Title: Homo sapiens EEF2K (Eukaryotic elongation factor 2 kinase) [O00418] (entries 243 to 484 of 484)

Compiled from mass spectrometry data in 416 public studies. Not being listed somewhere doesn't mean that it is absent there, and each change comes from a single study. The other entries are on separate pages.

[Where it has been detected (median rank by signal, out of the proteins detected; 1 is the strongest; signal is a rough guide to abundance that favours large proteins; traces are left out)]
- cardiac endothelial cells; no. 5000 of 8400 (1 study)
- breast tumor; no. 4500 of 6700 (1 study)
- U-87 MG cells; no. 4900 of 7900 (2 studies, 4800 to 5000)
- kidney endothelial cells; no. 5100 of 8500 (1 study)
- skin tumor; no. 4500 of 6500 (1 study)
- Huh7 cells (Homo sapiens with SARS coronavirus); no. 4500 of 6500 (1 study)
- HMC3 cells; no. 5100 of 8200 (1 study)
- mammary xenograft tumor (Homo sapiens with Mus musculus); no. 5100 of 8300 (1 study)
- PC-3 cells; no. 4900 of 7600 (3 studies, 4900 to 5500)
- IMR-90 cells; no. 4900 of 7500 (1 study)
- thoracic aorta; no. 4700 of 6800 (1 study)
- KYSE-270 cells; no. 5300 of 8300 (1 study)
- T-ALL cells; no. 5000 of 7500 (1 study)
- OPM-2 cells; no. 5200 of 8100 (1 study)
- colon organoids; no. 5000 of 7500 (1 study)
- blood outgrowth endothelial cells; no. 5300 of 8300 (1 study)
- prostate cancer organoids; no. 5000 of 7100 (1 study)
- EA.hy926 cells; no. 5300 of 7900 (2 studies, 4500 to 6100)
- colorectal tumor; no. 6100 of 10000 (1 study)
- PANC-1 cells; no. 5800 of 8500 (2 studies, 5700 to 5800)
- Flp-In T-REx 293 cells; no. 5800 of 8300 (1 study)
- LP-1 cells; no. 5700 of 8100 (1 study)
- Mast97 cells; no. 5900 of 8700 (1 study)
- LNCaP cells; no. 6100 of 8800 (1 study)
- ovarian tumor; no. 6200 of 8900 (1 study)

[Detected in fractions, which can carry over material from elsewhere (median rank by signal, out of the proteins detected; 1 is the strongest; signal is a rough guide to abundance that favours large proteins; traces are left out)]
- BEAS-2B cells, cytoplasm; no. 760 of 3800 (1 study)
- K562 cells, NP-40-soluble fraction; no. 1400 of 5400 (1 study)

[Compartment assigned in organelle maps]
- cytosol; U2OS cells, Flp-In 293 cells, HEK293 cells, SGBS preadipocytes, A549 cells

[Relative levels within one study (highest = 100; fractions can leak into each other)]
- LCC2 cells 100, SK-BR-3 cells 76, MCF7 cells 73, HCC70 cells 64, down to HCC1187 cells 46
- HCC1419 cells 100, CAL-51 cells 76, MCF7 cells 74, HCC38 cells 70, down to SUM149PT cells 43
- HCC2157 cells 100, MDA-MB-453 cells 92, BT-549 cells 77, SUM185PE cells 62, down to MDA-MB-468 cells 47
- foreskin fibroblasts 100, induced pluripotent stem cells 76, embryoid bodies 40
- foreskin fibroblasts 100, embryonic stem cells 64, embryoid bodies 54
- foreskin fibroblasts 100, embryoid bodies 52, embryonic stem cells 49
- MV4-11 cells 100, RS4;11 cells 64, ML-2 cells 63, MOLM-13 cells 61, down to NB4 cells 22
- RPE1 cells 100, HCT116 cells 72, HEK293T cells 39, U2OS cells 34
- HepG2 cells 100, SNU-387 cells 96, HuH-1 cells 73, Hep3B cells 72, down to SNU-182 cells 6
- NCI-H2030 cells 100, K562 cells 80, A431 cells 73, SK-MEL-2 cells 72, down to LPS141 cells 33
- AsPC-1 cells 100, Panc 10.05 cells 48, SW1990 cells 37, MIA PaCa-2 cells 20, down to HPAC cells 3
- HepG2 cells 100, SNU-387 cells 94, HuH-1 cells 73, Hep3B cells 72, down to SNU-182 cells 6
- MOLM-16 cells 100, K562 cells 47, NOMO-1 cells 35

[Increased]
- EBV infection (4 days) vs uninfected — primary B cells isolated from human peripheral blood and cultured — 1.8-fold (n=3)
- EBV infection (7 days) vs uninfected — primary B cells isolated from human peripheral blood and cultured — 2-fold (n=3)
- EBV infection (14 days) vs uninfected — primary B cells isolated from human peripheral blood and cultured — 1.7-fold (n=3)
- EBV infection (28 days) vs uninfected — primary B cells isolated from human peripheral blood and cultured — 1.8-fold (n=3)
- E326K GCase overexpression vs empty vector — human Flp-In T-REx HEK293 cells inducibly expressing V5-FLAG-tagged GCase or empty vector — 1.3-fold (n=2)
- doxycycline-induced SPG7 E409Q vs uninduced (DMSO) — human HEK cells with inducible His-tagged SPG7 — 1.5-fold (n=5)
- day 2 vs day 0 of neuronal differentiation — H9 human embryonic stem cells differentiating into induced neurons by NGN2 induction — 1.8-fold (n=2)
- passage 0 vs day 17 of differentiation — human induced pluripotent stem cells differentiated into keratinocytes in culture — 4.3-fold (n=5)
- day 5 vs day 0 of doxycycline-induced NGN3 differentiation — human NGN3-inducible iPSC-derived neurons (NGN3m line) differentiated in culture — 1.6-fold (n=3)
- differentiation day 1 (24 h) vs proliferating myoblasts (day -1) — immortalized human KM155C25 skeletal muscle satellite cells — 1.4-fold (n=3)
- differentiation day 2 (48 h) vs proliferating myoblasts (day -1) — immortalized human KM155C25 skeletal muscle satellite cells — 1.9-fold (n=3)
- differentiation day 3 (72 h) vs proliferating myoblasts (day -1) — immortalized human KM155C25 skeletal muscle satellite cells — 1.7-fold (n=3)
- differentiation day 4 (96 h) vs proliferating myoblasts (day -1) — immortalized human KM155C25 skeletal muscle satellite cells — 1.4-fold (n=3)
- 10 nM R1881 vs ethanol vehicle — human LNCaP cells grown in charcoal-stripped serum medium — 2.5-fold (n=3)
- ALKAL2 with lorlatinib vs ALKAL2 alone, 24 h — human NB1 neuroblastoma cells — 1.9-fold (n=2)
- doxycycline-induced EWSR1-FLI1 knockdown vs untreated — human RH-1 Ewing sarcoma cells with doxycycline-inducible EWSR1-FLI1 shRNA — 1.8-fold (n=3)
- KSFM vs MEM culture medium in RWPE-1 cells — human RWPE-1 benign prostate epithelial cells — 1.6-fold (n=3)
- GPX1 shRNA knockdown vs non-targeting control shRNA — human T-5H-FC#1 myxoid liposarcoma model cells transduced with lentiviral shRNA, grown as adherent monolayer cultures — 1.8-fold (n=3)
- 2% DMSO vs N2B27 medium without DMSO — human naive pluripotent stem cells differentiated in 2D culture toward trophectoderm — 1.6-fold
- 1 nM R1881 for 28 h vs DMSO — human VCaP prostate cancer cells after 2 days in hormone-deprived medium — 1.5-fold (n=3)

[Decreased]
- 22Rv1 prostate cancer cells vs benign RWPE-1 cells, both in MEM — human 22Rv1 prostate cancer cells vs human RWPE-1 benign prostate epithelial cells — 2.5-fold (n=3)
- riboflavin-deficient vs 1 µM riboflavin medium, 144 h — human A375 melanoma cells — 1.9-fold (n=5)
- CR-1-31-B (10 nM, 36 h) vs DMSO — human A375 melanoma cells — 1.7-fold (n=4)
- PR8 wild-type influenza A virus infection vs mock — human A549 cells — quantified only in mock (n=6)
- influenza A virus infection (18 h) vs mock — human A549 cells — 1.8-fold (n=3)
- shRPL3 with RPL3L expression vs parental RPL3-expressing cells, both with doxycycline for 8 days — human AC16 cardiomyocyte cell line cells — 1.6-fold (n=3)
- 1% O2 for 24 h then 24 h normoxia vs healthy normoxia — choroid plexus organoids grown from a human stem cell line — 2-fold (n=9)
- cortical organoids (IDMA medium) vs undifferentiated iPSCs — 10-week cortical organoids differentiated from human induced pluripotent stem cells vs human induced pluripotent stem cells (UCLiOO017-A-1 line) — quantified only in iPSC (n=3)
- omipalisib vs DMSO — CT5-3hTERT cancer-associated fibroblast spheroids — 1.9-fold (n=3)
- covalent PIN1 inhibitor CL41 vs DMSO — cultured human cells — 1.4-fold (n=2)
- embryoid bodies vs iPSCs — embryoid bodies differentiated from human hi12 iPSCs vs human hi12 induced pluripotent stem cells — 1.9-fold (n=3)
- toxic epidermal necrolysis vs healthy skin — pan-cytokeratin-positive keratinocytes laser-microdissected from FFPE skin biopsies of people — 1.8-fold (n=5)
- orthochromatic stage vs polychromatophilic stage — FACS-sorted erythroid cells from in vitro differentiation of human CD34+ hematopoietic stem and progenitor cells — 2.7-fold (n=4)
- YRDC knockdown vs control knockdown, both in high threonine medium — human GSC456 glioblastoma stem cells — 1.5-fold (n=4)
- TGFB1 (10 ng/mL, 48 h) vs untreated — human HCCLM3 hepatocellular carcinoma cells — 1.7-fold (n=3)
- CB039 (24 h) vs DMSO — human HCT-116 colon cancer cells — 1.7-fold (n=4)
- auxin-induced UPF1 depletion (24 h) vs DMSO — human HCT116 cells with auxin-inducible degron-tagged UPF1 — 1.5-fold (n=4)
- BI03058451 (1 µM, 24 h) vs DMSO — human HEK293 cells — 1.4-fold (n=3)
- cycloheximide (100 µg/ml, 24 h) vs DMSO — human HEK293 cells — 1.3-fold (n=3)
- CC-885 (1 µM, 24 h) vs DMSO — human HEK293 cells — 1.5-fold (n=3)
- chronic heat stress 39 °C for 1 day vs 37 °C, wild type — human HEK293T cells — 1.8-fold (n=3)
- chronic heat stress 39 °C for 4 days vs 37 °C, wild type — human HEK293T cells — 1.8-fold (n=3)
- chronic heat stress 39 °C for 1 day vs 37 °C, Hsp90α knockout — human HEK293T cells — 1.9-fold (n=3)
- chronic heat stress 39 °C for 4 days vs 37 °C, Hsp90α knockout — human HEK293T cells — 2.4-fold (n=3)
- MG132 vs DMSO in complete medium — human HEK293T cells — 1.8-fold (n=4)
- MLN4924 vs DMSO in complete medium — human HEK293T cells — 2-fold (n=4)
- MG132 vs DMSO in cysteine-free medium — human HEK293T cells — 1.9-fold (n=4)
- MLN4924 vs DMSO in cysteine-free medium — human HEK293T cells — 1.8-fold (n=4)
- acetaminophen plus interleukin-6 vs interleukin-6 alone — human HepG2 hepatoma cells — 1.8-fold (n=3)
- diclofenac plus interleukin-6 vs interleukin-6 alone — human HepG2 hepatoma cells — 1.5-fold (n=3)
- acetaminophen vs DMSO vehicle — human HepG2 hepatoma cells — 1.7-fold (n=3)
- HCMV infection (72 h) vs mock, in wild-type cells — human HFF-1 foreskin fibroblasts — 1.9-fold (n=4)
- MVA infection with cytosine arabinoside (18 h) vs mock-infected — human HFFF-TERT telomerase-immortalised foreskin fibroblasts — 1.7-fold (n=2)
- Inflachromene (5 days) vs untreated — proliferative early-passage human IMR90 lung fibroblasts — 4.2-fold (n=3)
- induced hepatocytes vs iPSCs, both control — induced hepatocytes differentiated from human iPSCs in culture vs human induced pluripotent stem cells — quantified only in iPSC control (n=5)
- Ngn2-induced neurons (18 days) vs hiPSCs — human hiPSC-derived Ngn2-induced neurons vs human hiPSCs — 7.2-fold (n=2)
- day 4 vs day 0 of neuronal differentiation — H9 human embryonic stem cells differentiating into induced neurons by NGN2 induction — 1.3-fold (n=2)
- day 6 vs day 0 of neuronal differentiation — H9 human embryonic stem cells differentiating into induced neurons by NGN2 induction — 2.1-fold (n=2)
- day 8 vs day 0 of neuronal differentiation — H9 human embryonic stem cells differentiating into induced neurons by NGN2 induction — 2.4-fold (n=2)
- day 10 vs day 0 of neuronal differentiation — H9 human embryonic stem cells differentiating into induced neurons by NGN2 induction — 3.5-fold (n=2)
- day 12 vs day 0 of neuronal differentiation — H9 human embryonic stem cells differentiating into induced neurons by NGN2 induction — 4.3-fold (n=2)
- day 7 of neuronal induction vs undifferentiated iPSCs — human iPSC-derived cells carrying doxycycline-inducible NGN2, cultured feeder-free — 5.1-fold (n=3)
- day 14 of neuronal induction vs undifferentiated iPSCs — human iPSC-derived cells carrying doxycycline-inducible NGN2, cultured feeder-free — 4.3-fold (n=3)
- lesional vs non-lesional skin of psoriasis patients — laser-microdissected inner epidermis (excluding stratum corneum) of human skin biopsies — 1.7-fold (n=8)
- day 17 of differentiation vs day 0 — human induced pluripotent stem cells differentiated into keratinocytes in culture — 1.9-fold (n=5)
- day 28 of neuronal differentiation vs undifferentiated iPSCs — human KOLF2.1J iPSCs differentiated into neurons in culture — 1.7-fold (n=5)
- day 7 of differentiation vs day 0 iPSCs — human Ff-I01 iPSCs differentiated into hepatocyte-like cells in 2D culture — 4-fold (n=3)
- day 9 of differentiation vs day 0 iPSCs — human Ff-I01 iPSCs differentiated into hepatocyte-like cells in 2D culture — 3.5-fold (n=3)
- day 11 of differentiation vs day 0 iPSCs — human Ff-I01 iPSCs differentiated into hepatocyte-like cells in 2D culture — 2.7-fold (n=3)
- day 21 of differentiation vs day 0 iPSCs — human Ff-I01 iPSCs differentiated into hepatocyte-like cells in 2D culture — 2.5-fold (n=3)
- CTL019 CAR-T cells (3 days) vs no CAR-T cells, non-targeting control — human JeKo-1 mantle cell lymphoma cells with CRISPR activation — 2.3-fold (n=3)
- activation for 6 h vs unstimulated — human Jurkat T cells — 1.9-fold (n=3)
- activation for 18 h vs unstimulated — human Jurkat T cells — 2-fold (n=3)
- chronic BRAF-inhibitor resistant vs parental, both DMSO-treated — human K029A melanoma cells — 1.3-fold (n=3)
- PMA vs untreated, in SNORD127-inactivated cells — human K562 cells with SNORD127 gene inactivated — 1.8-fold (n=3)
- PMA vs untreated, in SNORD98-inactivated cells — human K562 cells with SNORD98 gene inactivated — 1.9-fold (n=4)
- PMA vs untreated, in SNORD91A-inactivated cells — human K562 cells with SNORD91A gene inactivated — 1.8-fold (n=4)
- triciribine (6 h) vs DMSO (6 h) — human KASUMI-10 acute lymphoblastic leukemia cells — 1.3-fold (n=4)
- triciribine (24 h) vs DMSO (24 h) — human KASUMI-2 acute lymphoblastic leukemia cells — 1.3-fold (n=4)
- LNCaP prostate cancer cells vs benign RWPE-1 cells, both in MEM — human LNCaP prostate cancer cells vs human RWPE-1 benign prostate epithelial cells — 3.3-fold (n=3)
- compound T (48 h) vs DMSO — human LNCaP cells — 3.4-fold (n=3)
- day 15 of differentiation vs day 0, wild type — human LUHMES cells differentiated towards neurons in culture — quantified only in WT day 0 (n=3)
- doxycycline-induced expanded PABPN1 (Ala16) vs vehicle — cytosolic fraction of human MB135 myoblasts with inducible PABPN1 Ala16 — 2.2-fold (n=3)
- coculture with M1B26 cells (bulk red cells) vs MCF10A cells alone — FACS-sorted red-labelled human MCF10A breast epithelial cells — 2-fold (n=5)
- FGF2 (24 h) vs control — human MCF-7 breast cancer cells — 2-fold (n=3)
- FGF4 (24 h) vs control — human MCF-7 breast cancer cells — 1.6-fold (n=3)
- STARD7 shRNA knockdown vs control shRNA — human MCF7 breast cancer cells — 1.6-fold (n=3)
- tamoxifen-resistant (TAMR) vs parental, both serum-starved and unstimulated — human MCF7 breast cancer cells — 1.9-fold (n=3)
- doxycycline-induced CTTN knockdown vs uninduced — Mel-167 circulating melanoma tumor cell line with doxycycline-inducible CTTN shRNA — 2.5-fold (n=3)
- E14 (1 µM, 18 h) vs DMSO — human MM.1S multiple myeloma cells — 1.7-fold (n=4)
- day 10 vs day 1 of differentiation, with IGF1 — primary human myotubes differentiated in culture from skeletal muscle myoblasts in serum-free medium — 2.1-fold (n=4)
- ALKAL2 (24 h) vs untreated — human NB1 neuroblastoma cells — 1.6-fold (n=2)
- IFN-γ (48 h) vs no IFN-γ, both with negative control siRNA — human NCI-H1944 lung adenocarcinoma cells — 1.6-fold (n=3)
- IFN-γ (48 h) vs no IFN-γ, both with PTP4A1 siRNA — human NCI-H1944 lung adenocarcinoma cells — 1.5-fold (n=3)
- 500 nM brequinar (7 days) vs DMSO — human PaTu-8902 pancreatic cancer cells — 4-fold (n=3)
- 5 uM brequinar (7 days) vs DMSO — human PaTu-8902 pancreatic cancer cells — 7.7-fold (n=3)
- 5 uM brequinar (24 h) vs DMSO — human PaTu-8988T pancreatic cancer cells — 1.4-fold (n=3)
- PC3 prostate cancer cells vs benign RWPE-1 cells, both in MEM — human PC3 prostate cancer cells vs human RWPE-1 benign prostate epithelial cells — 3.2-fold (n=3)
- compound T (48 h) vs DMSO — human PC3 cells — quantified only in PC3 DMSO (n=3)
- JNJ-64619178 plus indisulam (96 h) vs DMSO — human PSN1 pancreatic cancer cells — 2.4-fold (n=8)
- day 8 vs day 0 of neuronal induction, 2D culture — human ReNcell neural stem cells differentiated into neurons — 2.1-fold (n=2)
- day 18 vs day 0 of neuronal induction, 2D culture — human ReNcell neural stem cells differentiated into neurons — 2.7-fold (n=2)
- day 3 vs day 0 of neuronal induction, 3D culture — human ReNcell neural stem cells differentiated into neurons — 1.9-fold (n=2)
- day 8 vs day 0 of neuronal induction, 3D culture — human ReNcell neural stem cells differentiated into neurons — 1.8-fold (n=2)
- day 18 vs day 0 of neuronal induction, 3D culture — human ReNcell neural stem cells differentiated into neurons — 1.7-fold (n=2)
- 12 h after enzymatic dissociation vs undissociated monolayer — human induced pluripotent stem cell-derived retinal pigment epithelium monolayers — 1.8-fold (n=3)
- palbociclib 6 days vs 2 days — human RPE1 cells arrested in G1 with palbociclib — 1.3-fold (n=3)
- rosiglitazone vs DMSO (8 days) — in vitro differentiated human SGBS adipocytes — 1.6-fold (n=3)
- differentiation for 10 days vs undifferentiated, wild type — human SH-SY5Y neuroblastoma cells — 1.7-fold (n=3)
- 10-fold excess cysteine vs complete medium (24 h) — human SKBR3 cells — 2.6-fold (n=3)
- VZV infection (48 h) vs uninfected — human SK-N-BE2 neuroblastoma cells — 1.9-fold (n=12)
- VZV infection (30 h) vs uninfected — human SK-N-BE2 neuroblastoma cells — 1.8-fold (n=4)
- DOT1L inhibitor plus EZH2 inhibitor vs DMSO — human SU-DHL-6 diffuse large B cell lymphoma cells — 1.5-fold (n=4)
- MZ1-resistant vs parental — human SUM159 breast cancer cells — 3.9-fold (n=4)
- PMA-differentiated M0 macrophages vs undifferentiated THP-1 monocytes — PMA-differentiated human THP-1 macrophages vs human THP-1 cells — 1.8-fold (n=3)
- DON vs untreated — human U1 promonocytic cells latently infected with HIV-1 — 1.6-fold (n=3)
- DON plus prostratin vs untreated — human U1 promonocytic cells latently infected with HIV-1 — 1.7-fold (n=3)
- temozolomide for 3 days vs untreated — human U251 glioblastoma cells under continuous temozolomide treatment — 1.8-fold (n=5)
- temozolomide for 6 days vs untreated — human U251 glioblastoma cells under continuous temozolomide treatment — 3.6-fold (n=5)
- temozolomide for 10 days vs untreated — human U251 glioblastoma cells under continuous temozolomide treatment — 2.2-fold (n=5)
- temozolomide for 13 days vs untreated — human U251 glioblastoma cells under continuous temozolomide treatment — 1.6-fold (n=5)
- temozolomide for 21 days vs untreated — human U251 glioblastoma cells under continuous temozolomide treatment — 2.2-fold (n=5)
- prostratin vs untreated — human U937 promonocytic cells — 1.3-fold (n=3)
- DON vs untreated — human U937 promonocytic cells — 2-fold (n=3)
- DON plus prostratin vs untreated — human U937 promonocytic cells — 2.2-fold (n=3)
- 1 mM glyoxal (48 h) vs untreated — primary human umbilical vein endothelial cells (HUVEC) — 1.6-fold (n=4)
- reconditioning with whole blood vs decellularized — tissue-engineered human veins — 1.3-fold (n=15)

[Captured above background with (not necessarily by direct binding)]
- FLAG-RSK3 pull-down vs empty FLAG vector pull-down — anti-FLAG pull-downs from human 293GP cells — quantified only in FLAG-RSK3 (n=3)
- His-VAPA pull-down vs His-GFP alone — His-tag pull-downs from cultured human cells — 3.8-fold (n=4)
- BirA*-FLAG-HDLBP induced (doxycycline) vs uninduced, both with biotin — streptavidin pull-downs of biotinylated proteins from human HEK293 Flp-In T-REx cells carrying BirA*-FLAG-HDLBP — quantified only in HDLBP BioID (n=2)
- TRMT112-BirA* pull-down vs BirA* alone — BioID streptavidin pull-downs from human HEK293T cells — 2.6-fold (n=5)
- 673A-MA probe pull-down vs DMSO no-probe control — streptavidin pull-downs from human cells with doxycycline-induced NRAS Q61R expression after 14 days of senescence induction — quantified only in 673A-MA probe (n=4)

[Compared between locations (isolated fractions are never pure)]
- blood outgrowth endothelial cells vs umbilical vein endothelial cells, both untreated — Homo sapiens — 1.7-fold lower (n=3)
- membrane/organelle fraction vs cytosol, resting cells — Homo sapiens CD4+ T cells — 2.4-fold lower (n=3)
- fibroblasts vs iPSCs — Homo sapiens — 1.3-fold higher (n=3)
- foreskin fibroblasts vs H9 embryonic stem cells — Homo sapiens — 1.5-fold higher (n=3)
- foreskin fibroblasts vs HS980 embryonic stem cells — Homo sapiens — 2-fold higher (n=3)
- microsomes vs cell lysate — human HEK293T cells expressing cleavable epitope-tagged REEP5 — 1.8-fold lower (n=3)
- microsomes vs cell lysate — human HEK293T cells expressing cleavable epitope-tagged SEC61b — 1.8-fold lower (n=3)
- HepG2 cells vs PH5CH hepatocytes — Homo sapiens — 2.9-fold higher (n=3)
- HT-29 cells vs iPSCs — Homo sapiens — 1.5-fold lower (n=3)
- HUVECs vs iPSCs — Homo sapiens — 2.5-fold higher (n=3)
- liver sinusoidal endothelial cells vs hepatocytes — Homo sapiens — 12-fold higher (n=3)
- RKO cells vs iPSCs — Homo sapiens — 1.4-fold lower (n=3)
- type II vs type I fibers, before training — Homo sapiens skeletal muscle — 1.5-fold higher (n=12)

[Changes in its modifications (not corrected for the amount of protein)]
- S18 phosphorylation (O00418): SARS-CoV-2 infection (24 h) vs mock — human A549-ACE2 cells — 1.9-fold lower (n=3)
- S18 phosphorylation (O00418): cisplatin for 24 h vs untreated, V5-CT45 cells — human OVCAR5 ovarian cancer cells — 1.5-fold lower (n=4)
- S18 phosphorylation (O00418): USP7 inhibitor (2 h) vs untreated — human retinal pigment epithelial cells — 1.3-fold higher (n=3)
- S18 phosphorylation (O00418): DYRK1B-SFB overexpression (doxycycline, 36 h) vs DYRK1B control line — human RPE1 epithelial cells — 1.3-fold higher (n=2)
- S18 phosphorylation (O00418): SCF (8 min) vs untreated — human skin-derived mast cells cultured from skin — 1.9-fold higher (n=3)
- S18 phosphorylation (O00418): SCF (30 min) vs untreated — human skin-derived mast cells cultured from skin — 2.3-fold higher (n=3)
- S18 phosphorylation (O00418): SCF (8 min) vs untreated — human skin-derived mast cells cultured from foreskin tissue — 1.9-fold higher (n=3)
- S18 phosphorylation (O00418): SCF (30 min) vs untreated — human skin-derived mast cells cultured from foreskin tissue — 2.3-fold higher (n=3)
- S27 and/or S31 phosphorylation (O00418): hypoxia and glucose deprivation vs normoxia and glucose-replete — human 5637 bladder cancer cells — quantified only in 5637 normoxia (n=3)
- S27 and/or S31 phosphorylation (O00418): overnight delay vs direct processing, both snap-frozen — mononuclear cells from acute myeloid leukemia patient blood, snap-frozen — 5.4-fold lower (n=2)
- S27 and/or S31 phosphorylation (O00418): 10 µM ALGERNON (72 h) vs untreated — human U251 glioblastoma cells — 2-fold lower (n=4)
- S396 phosphorylation (O00418): 10% serum (10 min) vs untreated — human HaCaT cells — 36-fold lower (n=4)
- S396 phosphorylation (O00418): 10% serum (10 min) vs untreated — human HepG2 cells — 1.7-fold lower (n=4)
- S445 phosphorylation (O00418): HBSS starvation (1 h) vs fed DMEM — human A549 cells — 2-fold higher (n=6)
- S445 phosphorylation (O00418): activation for 6 h vs unstimulated — human Jurkat T cells — 2.1-fold lower (n=3)
- S445 phosphorylation (O00418): activation for 18 h vs unstimulated — human Jurkat T cells — 1.8-fold lower (n=3)
- S445 phosphorylation (O00418): 10% serum (10 min) vs untreated — human MIA PaCa-2 cells — 4.3-fold lower (n=4)
- S445 phosphorylation (O00418): okadaic acid vs untreated — human retinal pigment epithelial cells — 1.4-fold lower (n=3)
- S445 phosphorylation (O00418): DYRK1B-SFB overexpression (doxycycline, 36 h) vs DYRK1B control line — human RPE1 epithelial cells — 1.4-fold higher (n=2)
- S445 phosphorylation (O00418): SCF (30 min) vs untreated — human skin-derived mast cells cultured from skin — 1.6-fold lower (n=3)
- S445 phosphorylation (O00418): SCF (30 min) vs untreated — human skin-derived mast cells cultured from foreskin tissue — 1.6-fold lower (n=3)
- S464 phosphorylation (O00418): 8 days vs 0 min of differentiation — human pluripotent stem cells differentiating into cerebral organoids — 2.2-fold lower (n=4)
- S470 phosphorylation (O00418): hypoxia and glucose deprivation vs normoxia and glucose-replete — human 5637 bladder cancer cells — 2.9-fold lower (n=3)
- S470 phosphorylation (O00418): 10% serum (10 min) vs untreated — human HaCaT cells — 1.9-fold lower (n=4)
- S470 phosphorylation (O00418): cisplatin for 24 h vs untreated, V5 control cells — human OVCAR5 ovarian cancer cells — 4.8-fold higher (n=4)
- S470 phosphorylation (O00418): cisplatin for 24 h vs untreated, V5-CT45 cells — human OVCAR5 ovarian cancer cells — 9.9-fold higher (n=4)
- S470 phosphorylation (O00418): hypoxia and glucose deprivation vs normoxia and glucose-replete — human T24 bladder cancer cells — 2.7-fold lower (n=3)
- S470 and/or S474 phosphorylation (O00418): 2 µM rosiglitazone vs solvent control — differentiated human SGBS adipocytes at day 12 — quantified only in solvent (n=4)
- S470 and/or S474 phosphorylation (O00418): differentiated adipocytes (solvent) vs preadipocytes — differentiated human SGBS adipocytes at day 12 vs human SGBS preadipocytes — 5-fold lower (n=4)
- S474 phosphorylation (O00418): HBSS starvation (1 h) vs fed DMEM — human A549 cells — 2.3-fold higher (n=6)
- S474 phosphorylation (O00418): 30 min anti-IgM stimulation vs unstimulated, both with DMSO solvent — human BL-2 Burkitt lymphoma cells — 1.4-fold lower (n=2)
- S474 phosphorylation (O00418): cisplatin for 24 h vs untreated, V5-CT45 cells — human OVCAR5 ovarian cancer cells — 6.1-fold higher (n=4)
- S477 phosphorylation (O00418): 10% serum (10 min) vs untreated — human HaCaT cells — 11-fold lower (n=4)
- S477 phosphorylation (O00418): cisplatin for 24 h vs untreated, V5-CT45 cells — human OVCAR5 ovarian cancer cells — quantified only in CT45 cisplatin 24h (n=4)
- S491 phosphorylation (O00418): USP7 inhibitor (2 h) vs untreated — human retinal pigment epithelial cells — 1.7-fold higher (n=3)
- S491 phosphorylation (O00418): okadaic acid vs untreated — human retinal pigment epithelial cells — 1.7-fold higher (n=3)
- S500 phosphorylation (O00418): 10% serum (10 min) vs untreated — human cardiac myocytes (HCM) in culture — 5.3-fold lower (n=4)
- S500 phosphorylation (O00418): 10% serum (10 min) vs untreated — human ML-1 cells — 23-fold higher (n=4)
- S500 phosphorylation (O00418): USP7 inhibitor (2 h) vs untreated — human retinal pigment epithelial cells — 2.6-fold higher (n=3)
- S500 phosphorylation (O00418): okadaic acid vs untreated — human retinal pigment epithelial cells — 3.4-fold higher (n=3)
- S500 phosphorylation (O00418): DYRK1B-SFB overexpression (doxycycline, 36 h) vs DYRK1B control line — human RPE1 epithelial cells — 4.6-fold higher (n=2)
- S500 phosphorylation (O00418): DYRK1A(WT)-SFB overexpression vs parental — human RPE-1 retinal pigment epithelial cells — 1.6-fold higher (n=4)
- S500 phosphorylation (O00418): kinase-dead DYRK1A(K188R)-SFB vs wild-type DYRK1A-SFB overexpression — human RPE-1 retinal pigment epithelial cells — 2-fold lower (n=4)
- S71 phosphorylation (O00418): clustered ephrin-A1-Fc (20 min) vs Fc control — human PC-3 prostate cancer cells, serum-starved overnight — 3.1-fold lower (n=4)
- S72 phosphorylation (O00418): 10% serum (10 min) vs untreated — human BT-474 cells — 1.5-fold lower (n=4)
- S72 phosphorylation (O00418): 10% serum (10 min) vs untreated — human cardiac myocytes (HCM) in culture — 2-fold lower (n=4)
- S72 phosphorylation (O00418): monkeypox virus infection (12 h) vs mock — human foreskin fibroblast HFF-1 cells — quantified only in mock 12 h (n=5)
- S72 phosphorylation (O00418): 10% serum (10 min) vs untreated — human ML-1 cells — 3-fold lower (n=4)
- S72 and/or S74 phosphorylation (O00418): doxycycline-induced KRAS G12D vs vehicle — human iPSC-derived alveolar epithelial type 2 cells carrying doxycycline-inducible KRAS G12D — 1.5-fold lower (n=4)
- S74 phosphorylation (O00418): 10% serum (10 min) vs untreated — human cardiac myocytes (HCM) in culture — 3-fold lower (n=4)
- S74 phosphorylation (O00418): 10% serum (10 min) vs untreated — human DLD-1 cells — 1.6-fold lower (n=4)
- S74 phosphorylation (O00418): MRTX1257 (72 h) vs DMSO — human NCI-H358 lung cancer cells — 1.4-fold higher (n=4)
- S74 phosphorylation (O00418): monkeypox virus infection (24 h) vs mock — human foreskin fibroblast HFF-1 cells — quantified only in mock 24 h (n=5)
- S74 phosphorylation (O00418): clustered ephrin-A1-Fc (20 min) vs Fc control — human PC-3 prostate cancer cells, serum-starved overnight — 3-fold lower (n=4)
- S78 phosphorylation (O00418): 10% serum (10 min) vs untreated — human HaCaT cells — 9.6-fold higher (n=4)
- T348 phosphorylation (O00418): vvDD-IL2 vaccinia virus infection vs mock — human PANC-1 pancreatic carcinoma cells — 1.9-fold lower (n=4)